CCDC12 – Coiled-coil domain-containing protein 12, Homo sapiens (entries 1 to 246 of 493)

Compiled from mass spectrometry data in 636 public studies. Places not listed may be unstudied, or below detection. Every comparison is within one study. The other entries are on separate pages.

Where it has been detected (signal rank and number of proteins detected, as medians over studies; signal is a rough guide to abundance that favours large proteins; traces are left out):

- lymphoma cell lines [no. 570 of 9100 (1 study)]
- mammary xenograft tumor (Homo sapiens with Mus musculus) [no. 860 of 8100 (1 study)]
- chorionic villus [no. 270 of 680 (1 study)]
- SK-MEL-147 cells [no. 990 of 8000 (1 study)]
- hematopoietic stem cells [no. 740 of 3500 (1 study)]
- NCI-H1975 cells [no. 1200 of 7900 (1 study)]
- BLM cells [no. 1200 of 7700 (1 study)]
- neurons [no. 1100 of 5800 (1 study)]
- double-positive cells [no. 1100 of 5800 (1 study)]
- SW1463 cells [no. 1400 of 8600 (1 study)]
- SEM cells [no. 1500 of 8100 (1 study)]
- NBL-S cells [no. 1100 of 3900 (1 study)]
- hESC-derived organoids [no. 1400 of 7200 (1 study)]
- LS174T cells [no. 1400 of 6000 (1 study)]
- T-ALL cells [no. 1200 of 4800 (2 studies, 320 to 2100)]
- PEO1 cells [no. 1400 of 6300 (1 study)]
- 1321N1 cells [no. 1900 of 11000 (1 study)]
- NT2 cells [no. 1400 of 6100 (2 studies, 560 to 2300)]
- telencephalic organoids [no. 1400 of 5900 (1 study)]
- NLF cells [no. 1100 of 3600 (1 study)]
- AMO-1 cells [no. 1200 of 3900 (2 studies, 760 to 1600)]
- OVCAR-3 cells [no. 1700 of 7300 (3 studies, 1100 to 3900)]
- OV231 cells [no. 1700 of 7200 (1 study)]
- A431 cells [no. 1800 of 8000 (2 studies, 1500 to 2100)]
- colon cancer cells [no. 1600 of 6100 (1 study)]
- stem cell-derived islets [no. 1400 of 4700 (1 study)]
- imBMEP-A cells [no. 1200 of 3500 (1 study)]
- CD4+ T cells [no. 1800 of 7700 (3 studies, 1500 to 3400)]
- BeWo b30 cells [no. 1300 of 4000 (1 study)]
- intestine [no. 980 of 2200 (1 study)]
- NB4 cells [no. 1600 of 6000 (1 study)]
- OV81.2 cells [no. 1800 of 7200 (1 study)]
- trophectoderm-like cells [no. 2000 of 8600 (1 study)]
- SNU-C5 cells (Homo sapiens with Escherichia coli) [no. 2100 of 9100 (1 study)]
- U1 cells (Homo sapiens with Human immunodeficiency virus 1) [no. 1800 of 6400 (1 study)]
- lung [no. 2200 of 9800 (2 studies, 420 to 3900)]
- SNU-C5 cells [no. 2000 of 8000 (1 study)]
- LNCaP AI cells [no. 1800 of 6700 (1 study)]
- KM12C cells [no. 1800 of 6800 (1 study)]
- colon organoids [no. 1900 of 7500 (1 study)]
- A2780 cells [no. 2000 of 7300 (3 studies, 1400 to 2600)]
- 1BR3-hTERT cells [no. 2000 of 7400 (1 study)]
- MD55A3 cells [no. 2000 of 7700 (1 study)]
- ovarian clear cell carcinoma cells [no. 1800 of 6100 (1 study)]
- OCI-Ly1 cells [no. 2100 of 7900 (1 study)]
- mobilized peripheral blood CD34+ cells [no. 2200 of 8300 (1 study)]
- HK-2 cells [no. 1600 of 4600 (2 studies, 1600 to 1700)]
- HaCaT cells (Homo sapiens with Human alphaherpesvirus 1) [no. 1800 of 5800 (1 study)]
- OCI-AML5 cells [no. 1900 of 5900 (1 study)]
- SK-MEL-239 cells [no. 1700 of 4700 (1 study)]
- PL-21 cells [no. 1900 of 5700 (1 study)]
- RPMI-8226 cells [no. 1900 of 6200 (2 studies, 1700 to 2200)]
- peripheral blood mononuclear cells [no. 2000 of 6300 (3 studies, 1900 to 2100)]
- Jurkat cells [no. 2000 of 6300 (16 studies, middle half 1500 to 2600)]
- Mono-Mac-6 cells [no. 1900 of 6000 (1 study)]
- DAOY cells [no. 2100 of 7000 (1 study)]
- COR-L24 cells [no. 2300 of 8500 (1 study)]
- PLB-985 cells [no. 1900 of 5900 (1 study)]
- KM12SM cells [no. 2100 of 6700 (1 study)]
- KM12 cells [no. 2100 of 6700 (1 study)]
- stem cell-derived cerebral organoids [no. 1900 of 5600 (1 study)]
- colorectal adenoma [no. 1800 of 5200 (2 studies, 1100 to 2600)]
- NALM-6 cells [no. 2300 of 8100 (1 study)]
- MEL202 R625G-DEG cells [no. 2300 of 7900 (1 study)]
- Huh7 xenograft tumor (Homo sapiens with Mus musculus) [no. 1700 of 4400 (1 study)]
- AC16 cells (Homo sapiens with Severe acute respiratory syndrome coronavirus 2) [no. 1700 of 4400 (1 study)]
- 22Rv1 cells [no. 2000 of 6000 (5 studies, 1300 to 2900)]
- EOL-1 cells [no. 2000 of 5900 (1 study)]
- KM12L4a cells [no. 2000 of 5600 (1 study)]
- Ramos cells [no. 1900 of 5500 (4 studies, 1600 to 3100)]
- 293T cells (Homo sapiens with Severe acute respiratory syndrome coronavirus 2) [no. 2300 of 7600 (1 study)]
- VCaP cells [no. 2100 of 6300 (2 studies, 1700 to 2400)]
- SIG-M5 cells [no. 2000 of 5800 (1 study)]
- CD34+ hematopoietic stem/progenitor cells [no. 2200 of 7000 (1 study)]
- neural stem cells [no. 2400 of 8400 (2 studies, 1200 to 3700)]
- blastocyst [no. 2000 of 5800 (1 study)]
- KG-1a cells [no. 2000 of 6000 (1 study)]
- OCI-AML2 cells [no. 1900 of 5200 (2 studies, 1900 to 2000)]
- U937 cells [no. 1900 of 5400 (6 studies, 1700 to 2400)]
- HEK293T cells [no. 2000 of 5600 (36 studies, middle half 1800 to 2800)]
- 293T cells [no. 2300 of 7600 (1 study)]
- ChiPS4 cells [no. 1700 of 3900 (1 study)]
- CD8+ CAR-T cells [no. 2100 of 6400 (1 study)]
- B cells [no. 1900 of 4900 (2 studies, 1200 to 2600)]
- transplanted colon organoids [no. 1900 of 4700 (1 study)]
- HEL92.1.7 cells [no. 2100 of 5800 (1 study)]
- MM6 cells [no. 2100 of 5900 (1 study)]
- GP2d cells [no. 2200 of 6200 (1 study)]
- SK-BR-3 cells [no. 2100 of 5700 (2 studies, 1000 to 3100)]
- KYSE-270 cells [no. 2500 of 8300 (1 study)]
- RS4;11 cells [no. 2100 of 5800 (1 study)]
- KBM-7 cells [no. 2400 of 7500 (1 study)]
- EBC-1 cells [no. 2000 of 5000 (2 studies, 1200 to 2800)]
- KG-1 cells [no. 2200 of 6000 (1 study)]
- MFM223 and MDA-MB-231 cells [no. 2300 of 6900 (1 study)]
- pancreas [no. 2200 of 6200 (1 study)]
- Huh7 cells [no. 2400 of 7500 (8 studies, middle half 2200 to 2900)]
- SET-2 cells [no. 2200 of 5900 (1 study)]
- NCI-H1568 cells [no. 2400 of 7200 (1 study)]
- memory T cells [no. 2100 of 5500 (1 study)]
- iPSC-derived neuronal cells [no. 2500 of 7600 (1 study)]
- SW480 cells [no. 2400 of 6900 (7 studies, 1600 to 3400)]
- conventional CD4+ T cells [no. 1600 of 3000 (1 study)]
- QBI-293 cells [no. 2400 of 7000 (1 study)]
- Huh7 cells (Homo sapiens with Severe acute respiratory syndrome coronavirus 2) [no. 2200 of 5900 (2 studies)]
- pericytes (Homo sapiens with Severe acute respiratory syndrome coronavirus 2) [no. 2300 of 6500 (1 study)]
- HEK293 cells [no. 2400 of 6800 (37 studies, middle half 2000 to 3000)]
- fibroblasts (Homo sapiens with Human betaherpesvirus 5) [no. 2400 of 6900 (1 study)]
- OPM-2 cells [no. 2600 of 8100 (1 study)]
- regulatory T cells [no. 1600 of 3100 (1 study)]
- TT cells [no. 2600 of 8100 (1 study)]
- leukemic stem/progenitor cells [no. 2600 of 7800 (1 study)]
- monocytes [no. 1800 of 3900 (1 study)]
- OCI-AML3 cells [no. 1900 of 4300 (3 studies, 1900 to 2500)]
- peripheral blood AML blasts [no. 2200 of 5500 (1 study)]
- neural progenitor cells [no. 2500 of 7300 (3 studies, 1200 to 2900)]
- dermal fibroblasts [no. 2300 of 5800 (2 studies, 1500 to 3100)]
- LX-2 cells [no. 2500 of 7300 (2 studies, 2100 to 3000)]
- SU.86.86 cells [no. 2600 of 7900 (1 study)]
- embryonic stem cells [no. 2500 of 7200 (5 studies, 1900 to 3200)]
- BE(2)-C cells [no. 2200 of 5400 (2 studies, 1400 to 3000)]
- SW620 cells [no. 2400 of 6500 (5 studies, 1700 to 2900)]
- SiHa cells (Homo sapiens with Human papillomavirus type 16) [no. 1900 of 3900 (1 study)]
- SKM-1 cells [no. 2300 of 6000 (1 study)]
- TEX cells [no. 2500 of 6800 (1 study)]
- SQ20B cells [no. 1700 of 3200 (1 study)]
- Caco-2 cells [no. 2500 of 6800 (3 studies, 1000 to 3400)]
- H9 embryonic stem cells [no. 2000 of 4600 (1 study)]
- AC16 cells [no. 2400 of 6500 (2 studies, 1400 to 3500)]
- NT2-D1 cells [no. 2100 of 4800 (1 study)]
- GSC456 glioblastoma stem cells [no. 2500 of 7000 (1 study)]
- OCI cells [no. 1600 of 2900 (1 study)]
- RC-K8 cells [no. 2700 of 7800 (1 study)]
- ABC-1 cells [no. 1800 of 3300 (1 study)]
- neural stem cell spheroids [no. 1600 of 2600 (1 study)]
- THP-1 cells [no. 2200 of 5100 (15 studies, middle half 1700 to 2600)]
- SaOS-2 cells [no. 2300 of 5400 (2 studies, 1000 to 3500)]
- LS180 cells [no. 3200 of 11000 (1 study)]
- UT-7 cells [no. 2400 of 5900 (1 study)]
- HL-60 cells [no. 2300 of 5500 (4 studies, 1500 to 3100)]
- U2OS cells [no. 2500 of 6600 (11 studies, middle half 2300 to 3400)]
- K562 cells [no. 2500 of 6200 (20 studies, middle half 1700 to 2900)]
- SH-SY5Y cells [no. 2700 of 7500 (13 studies, middle half 1900 to 3000)]
- Hs 578T cells [no. 2400 of 5600 (2 studies, 2200 to 2500)]
- A375 cells [no. 2500 of 6200 (10 studies, middle half 1900 to 2800)]
- T2 cells [no. 2200 of 4700 (1 study)]
- acute myeloid leukemia cells [no. 2100 of 4300 (1 study)]
- skin-derived mast cells [no. 2000 of 4100 (1 study)]
- pericytes (Homo sapiens with Human immunodeficiency virus 1 with Severe acute respiratory syndrome coronavirus 2) [no. 2500 of 6500 (1 study)]
- SK-MEL-28 cells [no. 3300 of 11000 (1 study)]
- A549-ACE2 cells [no. 2400 of 5700 (3 studies, 2100 to 3400)]
- MIA PaCa-2 cells [no. 2500 of 6100 (7 studies, 1400 to 3800)]
- LPS141 cells [no. 2600 of 6600 (1 study)]
- A549-ACE2 cells (Homo sapiens with Severe acute respiratory syndrome coronavirus 2) [no. 2400 of 5700 (3 studies, 1900 to 3400)]
- SK-MEL-2 cells [no. 2600 of 6600 (1 study)]
- head and neck squamous cell carcinoma tumor [no. 3100 of 9200 (1 study)]
- TIG-3 cells [no. 2600 of 6700 (1 study)]
- ovarian tumor [no. 2900 of 8100 (2 studies, 2800 to 2900)]
- HEK293 Flp-In cells [no. 2900 of 8400 (1 study)]
- MOLT-4 cells [no. 2400 of 5600 (2 studies, 2300 to 2500)]
- Huh7 cells (Homo sapiens with SARS coronavirus) [no. 2600 of 6500 (1 study)]
- peripheral blood leukocytes [no. 2100 of 4100 (1 study)]
- HCT116 cells [no. 2500 of 6000 (21 studies, middle half 2100 to 3100)]
- JSQ-3 cells [no. 1800 of 3300 (1 study)]
- MCF7 and T47D cells [no. 2800 of 7400 (1 study)]
- skin fibroblasts [no. 2400 of 5700 (3 studies, 1000 to 3900)]
- HEL cells [no. 2400 of 5500 (1 study)]
- HAP1 cells [no. 2700 of 7100 (9 studies, middle half 2100 to 3000)]
- induced pluripotent stem cells [no. 2900 of 7700 (12 studies, middle half 2300 to 3600)]
- iPS cells [no. 2700 of 7100 (2 studies)]
- A375R cells [no. 2400 of 5600 (1 study)]
- MCF-7 cells [no. 2600 of 6100 (22 studies, middle half 1900 to 2900)]
- ME-1 cells [no. 2500 of 5800 (1 study)]
- A549 cells (Homo sapiens with Severe acute respiratory syndrome coronavirus 2) [no. 2500 of 6000 (2 studies, 1900 to 3200)]
- cancer cell lines [no. 2700 of 6900 (2 studies, 1900 to 3600)]
- N/TERT-1 keratinocytes [no. 2700 of 6900 (1 study)]
- CD4+CCR6+ T cells [no. 2300 of 5000 (1 study)]
- Kasumi-1 cells [no. 2200 of 4500 (3 studies, 1200 to 2500)]
- DLD-1 cells [no. 2900 of 7800 (4 studies, 2600 to 3500)]
- neutrophils [no. 2000 of 3800 (2 studies, 1300 to 2800)]
- kidney organoids [no. 1900 of 3500 (1 study)]
- CD3+ T cells [no. 1800 of 3100 (1 study)]
- JeKo-1 cells [no. 2500 of 5500 (1 study)]
- AsPC-1 cells [no. 2400 of 5300 (2 studies, 2300 to 2500)]
- MM.1S cells [no. 2500 of 5900 (7 studies, 1800 to 3200)]
- LP-1 cells [no. 3000 of 8100 (1 study)]
- LM2 cells [no. 2900 of 7400 (1 study)]
- thymus [no. 1800 of 3100 (1 study)]
- proximal tubular epithelial cells [no. 2700 of 6400 (1 study)]
- SW480 and SW620 cells [no. 2000 of 3700 (1 study)]
- MDA-MB-231 cells [no. 2500 of 5700 (21 studies, middle half 2100 to 3000)]
- HT-1080 cells [no. 3000 of 8200 (3 studies, 2300 to 4700)]
- A549-ACE2 cells (Homo sapiens with Severe acute respiratory syndrome-related coronavirus) [no. 2500 of 5700 (1 study)]
- MOLT-16 cells [no. 2000 of 3400 (1 study)]
- T cells [no. 2400 of 5100 (3 studies, 1800 to 3100)]
- HSB-2 cells [no. 2000 of 3300 (1 study)]
- AML cells [no. 2600 of 5800 (4 studies, 2200 to 3100)]
- embryoid bodies [no. 2900 of 7200 (1 study)]
- SD-1 cells [no. 2600 of 5700 (1 study)]
- GAMG cells [no. 2800 of 7000 (2 studies, 2300 to 3400)]
- T47D cells [no. 2500 of 5200 (6 studies, 1600 to 3500)]
- HUVEC-CS cells [no. 2600 of 5900 (1 study)]
- MOLM-13 cells [no. 2600 of 5800 (3 studies, 1200 to 3700)]
- ALL-SIL cells [no. 2000 of 3300 (1 study)]
- BT-549 cells [no. 2900 of 7000 (3 studies, 2600 to 3500)]
- Merkel cell carcinoma xenograft tumor (Homo sapiens with Mus musculus) [no. 3600 of 11000 (1 study)]
- prostate cancer cells [no. 3200 of 8400 (2 studies, 2700 to 3700)]
- naive pluripotent stem cells [no. 2300 of 4300 (1 study)]
- 143B cells [no. 2400 of 4500 (1 study)]
- HepG2 cells [no. 2900 of 7000 (16 studies, middle half 2400 to 3900)]
- SK-N-BE(2)-C cells [no. 2400 of 4700 (1 study)]
- CD8+ T cells [no. 1800 of 2600 (1 study)]
- MV4-11 cells [no. 2900 of 6700 (5 studies, 540 to 4100)]
- naive T cells [no. 2600 of 5400 (1 study)]
- mammary epithelial and breast cancer cell lines [no. 2300 of 4300 (1 study)]
- tonsil [no. 2500 of 5000 (1 study)]
- PANC-1 cells [no. 3200 of 7800 (3 studies, 2500 to 4300)]
- H1792 cells [no. 1900 of 2900 (1 study)]
- CCRF-CEM cells [no. 2200 of 3600 (1 study)]
- H1299 cells [no. 3100 of 7300 (3 studies, 2400 to 4600)]
- cultured breast cell line [no. 3000 of 6900 (1 study)]
- A549 cells (Homo sapiens with Influenza A virus) [no. 3400 of 8600 (3 studies, 2600 to 5300)]
- pancreatic cancer cell lines [no. 2100 of 3500 (1 study)]
- H460 cells [no. 2500 of 4800 (2 studies, 1200 to 3800)]
- P12-ICHIKAWA cells [no. 2100 of 3300 (1 study)]
- colorectal tumor [no. 3600 of 10000 (1 study)]
- HSC-6 cells [no. 2100 of 3200 (1 study)]
- foreskin fibroblasts [no. 3100 of 7200 (1 study)]
- pancreatic cancer cells [no. 3100 of 7000 (2 studies, 3000 to 3200)]
- cortical organoids [no. 2900 of 6100 (1 study)]
- KMS-34 cells [no. 2500 of 4700 (1 study)]
- SW48 cells [no. 2200 of 3400 (1 study)]
- patient-derived glioblastoma cells [no. 2400 of 4100 (1 study)]
- colorectal cancer organoids [no. 3000 of 6200 (1 study)]
- monocyte-derived macrophages [no. 3000 of 6200 (2 studies, 2400 to 3500)]
- peripheral blood leukemia cells [no. 2800 of 5600 (3 studies, 2200 to 2900)]
- fibroblasts (Homo sapiens with human cytomegalovirus) [no. 3000 of 6600 (1 study)]
- CD34+ bone marrow cells [no. 2400 of 4100 (1 study)]
- medulloblastoma [no. 3200 of 7200 (1 study)]
- T-REx-293 cells [no. 3200 of 7100 (2 studies, 2400 to 4000)]
- pancreatic stroma [no. 2800 of 5300 (1 study)]
- iPSC-derived cardiomyocyte differentiation culture [no. 2500 of 4400 (1 study)]
- JJN-3 cells [no. 3500 of 8400 (1 study)]
- Expi293F cells [no. 2200 of 3400 (1 study)]
- BxPC-3 cells [no. 2200 of 3400 (2 studies)]
- SK-N-BE(2) cells [no. 3100 of 6600 (2 studies, 2900 to 3200)]